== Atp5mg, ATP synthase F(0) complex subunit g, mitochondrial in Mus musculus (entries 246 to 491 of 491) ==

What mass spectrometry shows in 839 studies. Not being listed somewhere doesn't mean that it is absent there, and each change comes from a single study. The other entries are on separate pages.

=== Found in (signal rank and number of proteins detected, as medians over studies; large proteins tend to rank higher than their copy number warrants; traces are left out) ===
* diaphragm	no. 1600 of 6100 (1 study)
* bone marrow-derived dendritic cells	no. 1100 of 2900 (2 studies, 990 to 1200)
* blastocyst	no. 1300 of 4200 (5 studies, 760 to 1400)
* alveolar type 2 cells	no. 1300 of 3700 (1 study)
* lung fibroblasts	no. 1800 of 7100 (1 study)
* skin fibroblasts	no. 1600 of 5400 (1 study)
* T-cell blasts	no. 1400 of 4100 (1 study)
* spinal cord neural stem cells	no. 1600 of 5400 (1 study)
* retinal progenitor cells	no. 1500 of 4700 (1 study)
* colon crypt stem cells	no. 870 of 1600 (1 study)
* macrophages	no. 1600 of 5500 (2 studies, 520 to 2700)
* lymph node fibroblastic reticular cells	no. 1200 of 2800 (1 study)
* spermatocytes	no. 1900 of 7000 (1 study)
* neural stem cells	no. 1400 of 4000 (3 studies, 810 to 1800)
* forearm bone	no. 1800 of 6400 (1 study)
* muscle satellite cells	no. 1200 of 2700 (1 study)
* T cells	no. 1600 of 5100 (4 studies, 330 to 2100)
* forebrain	no. 1500 of 4700 (2 studies, 690 to 2400)
* reticulocytes	no. 1100 of 2000 (1 study)
* Paneth cells	no. 1600 of 4600 (1 study)
* tenocytes	no. 1900 of 6200 (1 study)
* RAW264.7 cells (Mus musculus with Streptococcus suis)	no. 1300 of 2800 (1 study)
* spleen T cells	no. 1400 of 3300 (1 study)
* Hepa 1-6 cells	no. 2200 of 7800 (1 study)
* spermatogonia	no. 1900 of 5900 (2 studies, 1200 to 2600)
* pulmonary artery smooth muscle cells	no. 1200 of 2200 (1 study)
* bone marrow neutrophils	no. 1600 of 3700 (2 studies, 910 to 2300)
* ovary	no. 2200 of 6900 (2 studies, 940 to 3500)
* Th2 cells	no. 2300 of 7200 (2 studies, 1300 to 3200)
* podocytes	no. 1600 of 3500 (1 study)
* LSK hematopoietic stem and progenitor cells	no. 1000 of 1500 (1 study)
* embryo head	no. 2300 of 7400 (1 study)
* AML cells	no. 2000 of 5600 (1 study)
* 2-cell embryo	no. 1300 of 2200 (1 study)
* leukemia stem cells	no. 2100 of 6100 (2 studies, 1000 to 3200)
* type II pneumocytes	no. 1100 of 1600 (1 study)
* RIL-175 cells	no. 1200 of 1900 (1 study)
* E0771 cells	no. 2200 of 6000 (1 study)
* 1-cell embryo	no. 1400 of 2500 (1 study)
* MPC3 cells	no. 1400 of 2500 (1 study)
* activated T cells	no. 1300 of 2300 (1 study)
* glomerular endothelial cells	no. 1800 of 4000 (1 study)
* head	no. 2100 of 5800 (1 study)
* lymph node T cells	no. 2400 of 7000 (1 study)
* mesangial cells	no. 1700 of 3500 (1 study)
* Paneth cells (Mus musculus with Salmonella enterica)	no. 2000 of 4600 (1 study)
* NCU10K cells	no. 1800 of 3600 (1 study)
* femur	no. 2400 of 6200 (1 study)
* urine	no. 1400 of 2000 (1 study)
* blood myeloid cells	no. 2400 of 6000 (1 study)
* LLC cells	no. 2400 of 5500 (1 study)
* nucleus pulposus	no. 2100 of 4300 (1 study)
* CLU177 cells	no. 2200 of 4100 (1 study)
* B16-F10 cells	no. 2900 of 7400 (1 study)
* B cells	no. 2800 of 6800 (2 studies, 890 to 4800)
* lung neutrophils	no. 2200 of 4000 (2 studies, 1600 to 2800)
* B16 cells	no. 2700 of 5600 (1 study)
* cortical neurons (Mus musculus with West Nile virus)	no. 2800 of 4800 (1 study)
* peritoneal mast cells	no. 2800 of 4700 (1 study)
* neocortex	no. 3000 of 5100 (1 study)
* liver sinusoidal endothelial cells	no. 3400 of 6500 (1 study)
* peritoneal exudate cells	no. 2900 of 4700 (1 study)
* glomeruli	no. 4300 of 9700 (1 study)
* iKras PDAC cells	no. 3100 of 5100 (1 study)
* liver endothelial cells	no. 2800 of 4100 (1 study)
* mIMCD-3 cells	no. 3100 of 4700 (1 study)
* MH22a cells	no. 4200 of 6300 (1 study)
* ML-1 cells	no. 4900 of 7000 (1 study)

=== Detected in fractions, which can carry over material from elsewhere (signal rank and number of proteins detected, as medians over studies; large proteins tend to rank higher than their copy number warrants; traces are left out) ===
* heart, membranes	no. 58 of 3800 (2 studies, 28 to 88)
* bone marrow, membranes	no. 97 of 8500 (1 study)
* brain and spinal cord, myelin	no. 79 of 4400 (1 study)
* brain, mitochondria	no. 75 of 2400 (3 studies, 43 to 210)
* inferior colliculus, synaptosome-enriched P2 fraction	no. 110 of 4700 (1 study)
* striatum, synaptic membranes	no. 99 of 2700 (2 studies, 88 to 110)
* liver, membranes	no. 120 of 3500 (1 study)
* prefrontal cortex, synaptic membranes	no. 110 of 3100 (1 study)
* heart, mitochondria	no. 81 of 890 (15 studies, middle half 61 to 120)
* cerebellum, synaptic membranes	no. 160 of 3000 (1 study)
* hippocampus, synaptic membranes	no. 160 of 2900 (1 study)
* kidney, extracted fraction	no. 160 of 2300 (1 study)
* cerebellar neurons, axons	no. 120 of 1100 (1 study)
* frontal cortex, synaptosomes	no. 190 of 3000 (1 study)
* cortical neuron soma, soma	no. 270 of 5800 (1 study)
* skeletal muscle, mitochondria	no. 100 of 800 (2 studies, 81 to 130)
* skeletal muscle, soluble fraction	no. 210 of 3100 (1 study)
* hippocampus, synaptosomes	no. 270 of 4800 (5 studies, 110 to 830)
* heart, integral membranes	no. 130 of 1100 (1 study)
* gastrocnemius muscle, soluble fraction	no. 270 of 4300 (1 study)
* hippocampus, autophagic vesicles	no. 180 of 1800 (1 study)
* sciatic nerve, myelin	no. 130 of 1000 (1 study)
* brain, myelin	no. 140 of 1100 (2 studies, 130 to 160)
* GT1-7 cells, mitochondria	no. 260 of 3400 (1 study)
* GT1-7 cells, light organelle pellet	no. 270 of 3500 (1 study)
* synaptosomes	no. 220 of 2300 (2 studies, 150 to 290)
* heart, decellularized extracellular matrix	no. 240 of 2600 (1 study)
* intestinal organoids, mitochondria	no. 240 of 2700 (1 study)
* kidney, nuclear extract	no. 400 of 7200 (1 study)
* kidney, mitochondria	no. 160 of 1100 (2 studies, 140 to 180)
* striatum, synaptic mitochondria	no. 160 of 1000 (1 study)
* gonadal white adipocytes, culture medium	no. 430 of 6900 (1 study)
* retina, membranes	no. 270 of 2600 (2 studies, 41 to 490)
* brown adipocytes, mitochondria	no. 300 of 3200 (1 study)
* skeletal muscle, myofibrillar fraction	no. 190 of 1100 (1 study)
* liver, mitochondria	no. 220 of 1500 (8 studies, middle half 190 to 270)
* kidney tubular epithelial cells, mitochondria	no. 230 of 1400 (1 study)
* cerebral cortex, synaptosomes	no. 500 of 6400 (2 studies, 200 to 800)
* cortical neurons, axons	no. 220 of 1100 (1 study)
* brain microvessels, microvascular fragments	no. 630 of 9100 (1 study)
* small intestinal epithelial cells, membranes	no. 540 of 6400 (1 study)
* brain, synaptosomes	no. 300 of 1800 (1 study)
* brain, peptide fraction (molecular weight cut-off filtrate)	no. 180 of 630 (1 study)
* heart left ventricle, soluble fraction	no. 540 of 5500 (1 study)
* kidney, integral membranes	no. 310 of 1700 (1 study)
* Neuro-2a cells, soluble fraction	no. 270 of 1300 (1 study)
* striatum, synaptosomes	no. 220 of 770 (1 study)
* C2C12 cells, cytoplasm	no. 650 of 6900 (1 study)
* cerebral cortex, synaptic fraction	no. 330 of 1700 (1 study)
* hippocampus, P2 membrane fraction	no. 440 of 2900 (1 study)
* brown adipose tissue, mitochondria	no. 280 of 1100 (4 studies, 190 to 330)
* liver, cytoplasm	no. 680 of 6600 (1 study)
* cerebral cortex, synaptoneurosomes	no. 620 of 5500 (2 studies, 360 to 880)
* skeletal muscle, integral membranes	no. 280 of 1100 (1 study)
* cerebral cortex, synaptic membranes	no. 300 of 1100 (1 study)
* embryonic stem cells, nucleus	no. 730 of 6700 (1 study)
* hepatic stellate cells, membranes	no. 570 of 3900 (1 study)
* skeletal muscle, insoluble fraction	no. 390 of 1800 (1 study)
* splenic dendritic cells, intracellular compartment	no. 360 of 1500 (1 study)
* brain, synaptic vesicles	no. 550 of 3100 (1 study)
* brain, extracellular vesicles	no. 360 of 1300 (3 studies, 270 to 470)
* liver, nuclear extract	no. 820 of 6500 (1 study)
* cortical neuron neurites, neurites	no. 750 of 4500 (1 study)
* retina photoreceptor segments, photoreceptor segments	no. 620 of 3000 (1 study)
* cerebral cortex, cytosol	no. 1000 of 8200 (1 study)
* C2C12 cells, nucleus	no. 910 of 5800 (1 study)
* intestine, integral membranes	no. 550 of 1900 (1 study)
* primary hepatocytes, insoluble fraction	no. 620 of 2200 (1 study)
* brain, synaptoneurosomes	no. 880 of 4300 (1 study)
* hippocampus, cytosol	no. 1300 of 7800 (1 study)
* brain, nucleus	no. 860 of 3100 (1 study)
* brain, membranes	no. 1000 of 3900 (3 studies, 140 to 1300)
* lung, nuclear extract	no. 1400 of 7400 (1 study)
* embryonic fibroblasts, membranes	no. 1000 of 3700 (1 study)
* embryonic stem cells, nuclear extract	no. 1100 of 3800 (1 study)

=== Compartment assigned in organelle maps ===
* mitochondrion	cortical neurons, primary neurons, kidney, liver, tibialis anterior muscle, E14TG2a cells

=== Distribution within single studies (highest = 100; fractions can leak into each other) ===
* heart mitochondria 100, kidney mitochondria 23, liver mitochondria 20, brown adipose tissue mitochondria 9
* left ventricle 100, right ventricle 96, left atrium 37, right atrium 30
* kidney 100, lung 22, spleen 9, thymus 5
* blastocyst 100, morula 69, 8-cell embryo 58, 4-cell embryo 49, down to late 1-cell embryo 37
* heart 100, skeletal muscle 31, brain 30, kidney 19, down to bone marrow 5
* dorsal spinal cord 100, dorsal root ganglion 57, sciatic nerve 57, paw skin 25
* fractions of 4T1 cells: 2800 g pellet 100, motile vesicles 83, blebbisomes 72, large extracellular vesicles 17, down to small extracellular vesicles 1

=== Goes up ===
* midostaurin (100 nM, 24 h) vs untreated — subcellular fractions of mouse Ba/F3 cells expressing FLT3-ITD in the juxtamembrane domain — 3.8x (n=3)
* mTOR inhibitor (2 days) vs normal E4.5 — single pre-implantation mouse embryos — 4.2x (n=5)
* FOXO inhibitor vs none, both under mTOR inhibitor for 5 days — single pre-implantation mouse embryos — 1.7x (n=4)
* 4 weeks vs 1 week of age — brain of C57BL/6J mice — 2.5x (n=9)
* Zbed6 knockout vs wild type — C2C12 mouse myoblast cells — 1.8x
* CD3/CD28 activation for 24 h vs non-stimulated, empty vector — primary CD4+ T cells from mice transduced with an empty vector — 1.6x (n=4)
* CD3/CD28 activation for 48 h vs non-stimulated, empty vector — primary CD4+ T cells from mice transduced with an empty vector — 1.6x (n=4)
* Cstb knockout vs wild type — cerebellar synaptosomes of postnatal day 14 mice — 2.5x (n=5)
* CYLD-deficient vs wild-type, day 3 of reprogramming — mouse embryonic fibroblasts and early iPSC colonies during reprogramming with Yamanaka factors — 1.7x (n=3)
* 4 weeks vs 1 week of age — kidney of C57BL/6J mice — 3x (n=10)
* NPLC0393 vs no NPLC0393, both with CCl4 — liver of male C57BL/6 mice — 1.7x (n=3)
* p62 T352A knock-in vs p62 wild type, both with hepatocyte Atg7 knockout — cytoplasmic fraction of livers from 3-month-old C57BL/6 mice — 1.6x
* 4F mini-oocytes (day 21) vs in vivo fully grown oocytes — oocyte-like cells (mini-oocytes) induced in culture from mouse embryonic stem cells vs fully grown oocytes collected from ovaries of mice — 2.1x (n=3)
* E15.5 vs E14 — neocortex lysate of CD-1 mice — 1.7x (n=3)
* Ube2h conditional knockout (Vav1-Cre) vs wild type — sorted blood reticulocytes of mice — 1.3x (n=3)
* activated (CD11a-positive) vs control (CD11a-negative) CD4+ T cells, in P2rx7 knockout mice — flow-sorted splenic CD4+ T cells from Plasmodium chabaudi-infected mice at day 6 of infection — 1.8x (n=3)
* cold (5 °C) vs thermoneutral (30 °C), 3 weeks — subcutaneous white adipose tissue of male C57BL/6J mice — 1.6x (n=5)

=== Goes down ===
* Lactobacillus reuteri lysate vs untreated, day 8 of differentiation — 3T3-L1 adipocytes differentiated in culture — 1.6x (n=4)
* high-fat diet vs regular chow diet, 6 months — aorta of Ldlr-deficient mice — 1.5x (n=4)
* LPS + IL-4 stimulation vs naive — primary B cells from mouse lymph nodes, activated in culture — 1.7x (n=3)
* TLR9 ligand added vs none, in wild-type B cells stimulated with anti-IgM and anti-CD40 — splenic CD23+ B cells from mice, purified and stimulated in vitro — 1.4x (n=4)
* insulin glargine vs vehicle, in Atm knockout — cerebellum of adult mice — 2.4x (n=3)
* DSS colitis day 10 vs healthy — decellularized extracellular matrix of colon from mice — 7.8x (n=5)
* wild-type C. rodentium-attached cells (6 dpi) vs uninfected — EpCAM+ colonic epithelial cells sorted from distal colon of C57BL/6 mice — 1.5x (n=3)
* CRM12 C. rodentium-attached cells (6 dpi) vs uninfected — EpCAM+ colonic epithelial cells sorted from distal colon of C57BL/6 mice — 1.4x (n=3)
* glutamate (240 min) vs untreated — cultured primary cortical neurons from mouse embryos (DIV7) — 1.5x (n=3)
* Usp30 knockout vs wild type, IL-2 maintained — in vitro activated cytotoxic T lymphocytes from mouse, maintained in IL-2 — 4.8x (n=4)
* Usp30 knockout vs wild type, both restimulated with anti-CD3 for 4.5 h — in vitro activated cytotoxic T lymphocytes from mouse, maintained in IL-2 — 4.4x (n=4)
* Usp30 knockout vs wild type, both restimulated with anti-CD3 for 4.5 h plus cycloheximide — in vitro activated cytotoxic T lymphocytes from mouse, maintained in IL-2 — 5.6x (n=4)
* serum/LIF steady state vs 2iL ground state — mouse E14Tg2a embryonic stem cells — 1.8x (n=3)
* 2iL to serum/LIF for 3 days vs 2iL — mouse E14Tg2a embryonic stem cells — 1.6x (n=3)
* 2iL to serum/LIF for 7 days vs 2iL — mouse E14Tg2a embryonic stem cells — 1.5x (n=3)
* epiblast-like cells (48 h differentiation) vs naive embryonic stem cells, both wild type — epiblast-like cells differentiated for 48 h from mouse J1 embryonic stem cells vs naive mouse J1 embryonic stem cells cultured in 2i/LIF — 1.7x (n=3)
* 8 weeks high-fat diet vs 8 weeks regular chow — epididymal visceral white adipose tissue of mice — 1.7x (n=5)
* 4 weeks high-fat diet then 4 weeks chow vs 8 weeks regular chow — epididymal visceral white adipose tissue of mice — 2x (n=5)
* Bud23 knockout (Mck-Cre) vs Cre-negative littermate control — hearts of 26-day-old Bud23 fl/fl mice — 1.5x (n=3)
* heterozygous Chchd10 mutant knock-in vs wild type — heart tissue of mice — 2.5x (n=4)
* Mterf4 knockout vs control — Percoll-purified mitochondria from hearts of mice — 2.1x (n=4)
* Lrpprc knockout vs control — Percoll-purified mitochondria from hearts of mice — 2.4x (n=3)
* Lrpprc knockout vs control at 7 weeks of age — Percoll-purified mitochondria from hearts of mice — 1.9x (n=4)
* Barth syndrome model vs wild type, both given solvent — heart tissue of mice — 2.2x (n=3)
* Kdm5b knockout pool vs wild type, both with 50 mM ethanol for 24 h — immortalized adult-derived mouse microglial (IMG) cells — 1.7x (n=3)
* Pam3CSK4 (100 ng/mL, 6 h) vs untreated — immortalized bone-marrow-derived macrophages from mice — 3.2x (n=3)
* unilateral ureteral obstruction vs sham operation — kidney of adult mice — 3.5x (n=5)
* methionine-deprived diet vs control diet, both after ischemia-reperfusion injury — kidney of male mice — 1.8x (n=3)
* Apc/Smad4 intestinal cancer cachexia vs wild-type littermates, males — liver of C57BL/6N-background mice — 1.4x (n=2)
* SEKI melanoma xenograft cachexia vs tumour-free controls, females — liver of BALB/c nude mice — 1.4x (n=2)
* SEKI melanoma xenograft cachexia vs tumour-free controls, males — liver of BALB/c nude mice — 1.3x (n=2)
* CCl4 vs olive oil control — liver of male C57BL/6 mice — 1.5x (n=3)
* hepatocyte-specific Atg7 knockout vs control — cytoplasmic fraction of livers from 3-month-old C57BL/6 mice — 2.1x
* hepatocyte Atg7 knockout with p62 S351A vs control — cytoplasmic fraction of livers from 3-month-old C57BL/6 mice — 1.9x
* bleomycin vs saline, in Vcan heterozygous mice — lung tissue of mice — 1.6x (n=3)
* IL-4 and IL-33 vs untreated — cultured primary mouse mast cells — 1.7x (n=4)
* monocytic MDSC vs TAM — purified monocytic myeloid-derived suppressor cells differentiated ex vivo from bone marrow of C57BL/6 mice vs ex vivo differentiated bone marrow-derived myeloid cells of C57BL/6 mice cultured in B16F0-MCSF conditioned medium — 2.9x (n=3)
* valinomycin vs vehicle — mouse NIH-3T3 fibroblasts — 2.7x (n=3)
* postnatal day 5 vs day 2 — oocytes isolated from mouse ovaries — 1.6x (n=6)
* Pkp2 conditional knockout vs control — right ventricle of mice — 1.4x (n=5)
* chronic hypoxia vs standard chow diet (normoxia) — right ventricle of adult mice — 1.6x (n=4)
* round spermatids vs late diplotene spermatocytes — sorted male germ cells from mouse testis — 1.9x (n=3)
* high-pain neuromas vs uninjured intact nerves — sciatic nerve tissue of adult mice — 1.3x (n=6)
* spinal cord injury (1 day) vs sham — spinal cord of mice — 14x (n=3)
* smooth muscle-specific LRP1 knockout vs wild type — superior mesenteric artery of 14-week-old mice — 2.1x (n=4)
* proximal tubule megalin deletion vs Cre-negative control, before cardiac arrest and CPR — 24 h urine collections from adult LRP2(fl/fl);apoE-Cre mice — 4.6x (n=2)

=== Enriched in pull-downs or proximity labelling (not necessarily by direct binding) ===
* FAM134B1/FAM134B2 complex pull-down vs uninduced control — BiCAP GFP-trap pull-downs of FAM134B1-Venus fragment complexes from C2C12 myotubes — 2.5x (n=4)
* light irradiation (50 mA) vs 0 mA — biotin-labeled proteins enriched from mouse cerebellum after in vivo photo-proximity labeling with GRID2 nanobody Nb381-DBF and labeling reagent 2 — 2.1x (n=2)
* wild-type bait pull-down vs control pull-down — affinity pull-downs from cultured mouse cells — 2.1x (n=3)
* PSD95-FLAG pull-down vs no-FLAG control — anti-FLAG pull-downs from hippocampus of P150 mice — quantified only in P150 hippocampus WT (n=3)
* 5' triphosphate ssRNA vs 5' hydroxyl ssRNA — nucleic acid affinity pull-downs from lysates of mouse RAW 264.7 macrophages — quantified only in ssRNA-PPP (n=4)

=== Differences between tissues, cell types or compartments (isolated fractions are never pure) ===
* MoVes vs small EVs — extracellular vesicles from mouse 4T1 breast cancer cells — 120x higher (n=3)
* MoVes vs large EVs — extracellular vesicles from mouse 4T1 breast cancer cells — 4.3x higher (n=3)
* isolated brain endothelial cells vs full brain tissue — Mus musculus — 1.9x lower (n=4)
* GFP-positive interneurons vs GFP-negative cells, both from sham mice — Mus musculus — 1.8x higher (n=6)
* dorsal spinal cord vs dorsal root ganglia — Mus musculus — 1.8x higher (n=6)
* heart vs brown adipose tissue — Mus musculus mitochondria — 13x higher (n=5)
* kidney vs brain — Mus musculus — 1.4x higher (n=2)
* kidney vs liver, ZT4 — Mus musculus nuclear extract — 2.3x higher (n=3)
* kidney vs liver, ZT7 — Mus musculus nuclear extract — 3.2x higher (n=3)
* kidney vs liver, ZT10 — Mus musculus nuclear extract — 2.7x higher (n=3)
* abscess vs cortex, 4 days post infection — Mus musculus — 2.2x lower (n=3)
* abscess vs cortex, 10 days post infection — Mus musculus — 6.8x lower (n=2)
* left atrium vs left ventricle — heart tissue of mice — 2.7x lower (n=3)
* liver vs heart — Mus musculus mitochondria — 5x lower (n=5)
* lobule layer 8 vs lobule layer 1 — hepatocytes sorted by CD73 and E-cadherin from mouse liver — 1.7x higher (n=5)
* lung vs kidney — Mus musculus — 5.2x lower (n=3)
* lung vs liver, ZT7 — Mus musculus nuclear extract — 1.6x higher (n=3)
* lung vs liver, ZT10 — Mus musculus nuclear extract — 4.4x lower (n=3)
* preCFU-E vs preMegE, both wild type — Mus musculus — 1.6x higher (n=3)
* outer nuclear layer vs photoreceptor segments, in control mice — Mus musculus — 14x lower (n=6)
* right atrium vs right ventricle — heart tissue of mice — 3.1x lower (n=3)
* TIS vs parental cell lysate — Mus musculus T-cell blasts — 6x lower (n=3)
* exosomes vs parental cell lysate — Mus musculus T-cell blasts — 6.9x lower (n=3)
* TIS vs parental cell lysate — Mus musculus T-cell blasts — 5.2x lower (n=3)
* exosomes vs parental cell lysate — Mus musculus T-cell blasts — 13x lower (n=3)
* tendon vs central muscle — soleus muscle of mice, dissected into parts — 6.6x lower (n=4)
* thymus vs spleen — Mus musculus — 2.3x lower (n=3)